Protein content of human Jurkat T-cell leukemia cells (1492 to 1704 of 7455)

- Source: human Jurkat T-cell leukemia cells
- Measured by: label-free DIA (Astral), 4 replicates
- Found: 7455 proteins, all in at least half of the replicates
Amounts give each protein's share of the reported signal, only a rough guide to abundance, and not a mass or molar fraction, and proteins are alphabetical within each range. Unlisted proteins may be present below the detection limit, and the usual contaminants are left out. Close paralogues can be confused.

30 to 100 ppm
gene,description
ABCF1,ATP-binding cassette sub-family F member 1
ABCF3,ATP-binding cassette sub-family F member 3
ABHD10,"Palmitoyl-protein thioesterase ABHD10, mitochondrial"
ABHD14B,Putative protein-lysine deacylase ABHD14B
ACAA2,"3-ketoacyl-CoA thiolase, mitochondrial"
ACTR1A,Alpha-centractin
AFG3L2,Mitochondrial inner membrane m-AAA protease component AFG3L2
AGL,Glycogen debranching enzyme
AGPS,"Alkyldihydroxyacetonephosphate synthase, peroxisomal"
ALDH5A1,"Succinate-semialdehyde dehydrogenase, mitochondrial"
ALKBH5,RNA demethylase ALKBH5
AP1S1,AP-1 complex subunit sigma-1A
APEH,Acylamino-acid-releasing enzyme
APOL2,Apolipoprotein L2
ARFGAP1,ADP-ribosylation factor GTPase-activating protein 1
ARHGEF6,Rho guanine nucleotide exchange factor 6
ARID2,AT-rich interactive domain-containing protein 2
ARL3,ADP-ribosylation factor-like protein 3
ATOX1,Copper transport protein ATOX1
ATP1A2,Sodium/potassium-transporting ATPase subunit alpha-2
ATP2B4,Plasma membrane calcium-transporting ATPase 4
BAZ1A,Bromodomain adjacent to zinc finger domain protein 1A
BCL7A,B-cell CLL/lymphoma 7 protein family member A
BDH2,Dehydrogenase/reductase SDR family member 6
BMS1,Ribosome biogenesis protein BMS1 homolog
BUD13,BUD13 homolog
C11orf98,Uncharacterized protein C11orf98
C8orf33,UPF0488 protein C8orf33
CAPNS1,Calpain small subunit 1
CBX1,Chromobox protein homolog 1
CD2BP2,CD2 antigen cytoplasmic tail-binding protein 2
CD3D,T-cell surface glycoprotein CD3 delta chain
CDC34,Ubiquitin-conjugating enzyme E2 R1
CDC45,Cell division control protein 45 homolog
CDK2,Cyclin-dependent kinase 2
CFAP36,Cilia- and flagella-associated protein 36
CHAF1B,Chromatin assembly factor 1 subunit B
CHMP2A,Charged multivesicular body protein 2a
CHMP4A,Charged multivesicular body protein 4a
CIAO1,Probable cytosolic iron-sulfur protein assembly protein CIAO1
CISD1,CDGSH iron-sulfur domain-containing protein 1
CNOT10,CCR4-NOT transcription complex subunit 10
CNTNAP4,Contactin-associated protein-like 4
COX5A,"Cytochrome c oxidase subunit 5A, mitochondrial"
CPSF3,Cleavage and polyadenylation specificity factor subunit 3
CRLF3,Cytokine receptor-like factor 3
CYB5A,Cytochrome b5
CYC1,"Cytochrome c1, heme protein, mitochondrial"
DCPS,m7GpppX diphosphatase
DDRGK1,DDRGK domain-containing protein 1
DDX56,Probable ATP-dependent RNA helicase DDX56
DHX16,Pre-mRNA-splicing factor ATP-dependent RNA helicase DHX16
DNAJB2,DnaJ homolog subfamily B member 2
DNAJC19,Mitochondrial import inner membrane translocase subunit TIM14
DPP9,Dipeptidyl peptidase 9
DR1,Protein Dr1
EIF1AX,"Eukaryotic translation initiation factor 1A, X-chromosomal"
EIF2B2,Translation initiation factor eIF2B subunit beta
EIF2B5,Translation initiation factor eIF2B subunit epsilon
EMC6,ER membrane protein complex subunit 6
EMC7,Endoplasmic reticulum membrane protein complex subunit 7
FARSA,Phenylalanine--tRNA ligase alpha subunit
FHIP2A,FHF complex subunit HOOK interacting protein 2A
FMNL1,Formin-like protein 1
GALE,UDP-glucose 4-epimerase
GAPVD1,GTPase-activating protein and VPS9 domain-containing protein 1
GBP1,Guanylate-binding protein 1
GEMIN5,Gem-associated protein 5
GFM1,"Elongation factor G, mitochondrial"
GGCT,Gamma-glutamylcyclotransferase
GMPR2,GMP reductase 2
GPS1,COP9 signalosome complex subunit 1
GSTK1,Glutathione S-transferase kappa 1
GSTM5/GSTM1,Glutathione S-transferase Mu 5
GTF2I,General transcription factor II-I
GYG1,Glycogenin-1
HACD3,Very-long-chain (3R)-3-hydroxyacyl-CoA dehydratase 3
HCCS,Holocytochrome c-type synthase
HEXB,Beta-hexosaminidase subunit beta
HK1,Hexokinase-1
HMBS,Porphobilinogen deaminase
HNRNPCL1/HNRNPCL3/HNRNPCL4,Heterogeneous nuclear ribonucleoprotein C-like 1
HP1BP3,Heterochromatin protein 1-binding protein 3
HSD17B12,Very-long-chain 3-oxoacyl-CoA reductase
ICAM2,Intercellular adhesion molecule 2
IDI1,Isopentenyl-diphosphate Delta-isomerase 1
IGF2BP3,Insulin-like growth factor 2 mRNA-binding protein 3
IGF2R,Cation-independent mannose-6-phosphate receptor
IK,Protein Red
IMPA1,Inositol monophosphatase 1
IRGQ,Immunity-related GTPase family Q protein
KATNB1,Katanin p80 WD40 repeat-containing subunit B1
KPNA4,Importin subunit alpha-3
KRAS,GTPase KRas
KRR1,KRR1 small subunit processome component homolog
LPXN,Leupaxin
LUC7L,Putative RNA-binding protein Luc7-like 1
LYPLA1,Acyl-protein thioesterase 1
MBD3,Methyl-CpG-binding domain protein 3
MFAP1,Microfibrillar-associated protein 1
MGMT,Methylated-DNA--protein-cysteine methyltransferase
MMTAG2,Multiple myeloma tumor-associated protein 2
MRPS18B,Small ribosomal subunit protein mS40
MRPS26,Small ribosomal subunit protein mS26
MRPS27,Small ribosomal subunit protein mS27
MRPS30,Large ribosomal subunit protein mL65
MRPS31,Small ribosomal subunit protein mS31
MRPS35,Small ribosomal subunit protein mS35
MRPS9,Small ribosomal subunit protein uS9m
MTCH1,Mitochondrial carrier homolog 1
MYH10,Myosin-10
MYO18A,Unconventional myosin-XVIIIa
NAXE,NAD(P)H-hydrate epimerase
NCLN,BOS complex subunit NCLN
NDUFAF4,NADH dehydrogenase [ubiquinone] 1 alpha subcomplex assembly factor 4
NDUFS7,"NADH dehydrogenase [ubiquinone] iron-sulfur protein 7, mitochondrial"
NEMF,Ribosome quality control complex subunit NEMF
NIFK,MKI67 FHA domain-interacting nucleolar phosphoprotein
NME7,Nucleoside diphosphate kinase homolog 7
NOB1,RNA-binding protein NOB1
NOMO1/NOMO2,BOS complex subunit NOMO1
NPC2,NPC intracellular cholesterol transporter 2
NUP153,Nuclear pore complex protein Nup153
NUTF2,Nuclear transport factor 2
OCIAD2,OCIA domain-containing protein 2
PAAF1,Proteasomal ATPase-associated factor 1
PCID2,PCI domain-containing protein 2
PDS5A,Sister chromatid cohesion protein PDS5 homolog A
PGRMC1,Membrane-associated progesterone receptor component 1
PHIP,PH-interacting protein
PITHD1,PITH domain-containing protein 1
PNPO,Pyridoxine-5'-phosphate oxidase
POLDIP3,Polymerase delta-interacting protein 3
POLR1A,DNA-directed RNA polymerase I subunit RPA1
POLR2K,"DNA-directed RNA polymerases I, II, and III subunit RPABC4"
PPM1F,Protein phosphatase 1F
PPME1,Protein phosphatase methylesterase 1
PRKAG1,5'-AMP-activated protein kinase subunit gamma-1
PRKRA,Interferon-inducible double-stranded RNA-dependent protein kinase activator A
PSAP,Prosaposin
PSMD10,26S proteasome non-ATPase regulatory subunit 10
PURA,Transcriptional activator protein Pur-alpha
PUS1,Pseudouridylate synthase 1 homolog
RAB18,Ras-related protein Rab-18
RAB1B/RAB1C,Ras-related protein Rab-1B
RAP1B/RAP1BL,Ras-related protein Rap-1b
RBBP6,E3 ubiquitin-protein ligase RBBP6
RBM26,RNA-binding protein 26
RIPK1,Receptor-interacting serine/threonine-protein kinase 1
ROMO1,Reactive oxygen species modulator 1
RPL36A,Large ribosomal subunit protein eL42
RPL39/RPL39P5,Large ribosomal subunit protein eL39
RPP30,Ribonuclease P protein subunit p30
RRM2,Ribonucleoside-diphosphate reductase subunit M2
SAMM50,Sorting and assembly machinery component 50 homolog
SAR1B,Small COPII coat GTPase SAR1B
SBDS,Ribosome maturation protein SBDS
SCAF4,SR-related and CTD-associated factor 4
SEC24C,Protein transport protein Sec24C
SEC62,Translocation protein SEC62
SERINC5,Serine incorporator 5
SGPL1,Sphingosine-1-phosphate lyase 1
SH3GLB2,Endophilin-B2
SIN3A,Paired amphipathic helix protein Sin3a
SLC25A10,Mitochondrial dicarboxylate carrier
SMARCA4,SWI/SNF-related matrix-associated actin-dependent regulator of chromatin subfamily A member 4
SNRPF,Small nuclear ribonucleoprotein F
SNW1,SNW domain-containing protein 1
SNX1,Sorting nexin-1
SNX6,Sorting nexin-6
SOAT1,Sterol O-acyltransferase 1
SPN,Leukosialin
SRD5A3,Polyprenal reductase
SRP68,Signal recognition particle subunit SRP68
STAG2,Cohesin subunit SA-2
SUCLG2,"Succinate--CoA ligase [GDP-forming] subunit beta, mitochondrial"
SUPT6H,Transcription elongation factor SPT6
TBCD,Tubulin-specific chaperone D
TBCE,Tubulin-specific chaperone E
THOC6,THO complex subunit 6
TIPIN,TIMELESS-interacting protein
TLN2,Talin-2
TMEM205,Transmembrane protein 205
TMEM43,Transmembrane protein 43
TMOD3,Tropomodulin-3
TMX3,Protein disulfide-isomerase TMX3
TPP2,Tripeptidyl-peptidase 2
TRAPPC13,Trafficking protein particle complex subunit 13
TRAV8-2/TRAV8-4,T cell receptor alpha variable 8-2
TRMT61A,tRNA (adenine(58)-N(1))-methyltransferase catalytic subunit TRMT61A
TTC4,Tetratricopeptide repeat protein 4
TUBB4A/TUBB/TUBB4B/…,Tubulin beta-4A chain
UBE2K,Ubiquitin-conjugating enzyme E2 K
UBE2O,(E3-independent) E2 ubiquitin-conjugating enzyme
UBE3A,Ubiquitin-protein ligase E3A
UBR5,E3 ubiquitin-protein ligase UBR5
UCK2,Uridine-cytidine kinase 2
UNC45A,Protein unc-45 homolog A
UQCRB,Cytochrome b-c1 complex subunit 7
USP39,Ubiquitin carboxyl-terminal hydrolase 39
UTP15,U3 small nucleolar RNA-associated protein 15 homolog
UTP18,U3 small nucleolar RNA-associated protein 18 homolog
UTP3,Something about silencing protein 10
VASP,Vasodilator-stimulated phosphoprotein
VPS4A,Vacuolar protein sorting-associated protein 4A
VPS4B,Vacuolar protein sorting-associated protein 4B
WDR5,WD repeat-containing protein 5
WDR82,WD repeat-containing protein 82
XPOT,Exportin-T
YTHDC1,YTH domain-containing protein 1
ZC3H18,Zinc finger CCCH domain-containing protein 18
ZC3HAV1,Zinc finger CCCH-type antiviral protein 1
ZPR1,Zinc finger protein ZPR1